**Q8SCR8, PHIKZ244, Pseudomonas phage phiKZ**

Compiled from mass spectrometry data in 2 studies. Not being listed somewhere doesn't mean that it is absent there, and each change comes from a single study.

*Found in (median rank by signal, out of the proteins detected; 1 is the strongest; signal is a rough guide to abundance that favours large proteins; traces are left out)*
- cultured cells (Pseudomonas aeruginosa with Pseudomonas phage phiKZ): #660 of 3000 (2 studies, 110 to 1200)

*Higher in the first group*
- Pseudomonas aeruginosa cells grown in culture; phiKZ infection (5 min) vs uninfected, without Juk: 7.5x (n=3)

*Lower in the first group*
- Pseudomonas aeruginosa cells grown in culture; Juk-expressing vs Juk-lacking cells, both infected with phiKZ for 5 min: 2.8x (n=3)